# CRELD2, Cysteine rich with EGF like domains 2, Chlorocebus sabaeus

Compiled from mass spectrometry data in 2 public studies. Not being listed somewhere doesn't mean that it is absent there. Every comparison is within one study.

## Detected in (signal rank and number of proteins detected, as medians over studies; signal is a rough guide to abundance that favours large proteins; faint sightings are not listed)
• Vero E6 cells (Chlorocebus sabaeus with Severe acute respiratory syndrome coronavirus 2)  rank 2200 of 6100 (1 study)
• Vero E6 cells  rank 2300 of 6100 (1 study)
• COS-7 cells  rank 5300 of 7900 (1 study)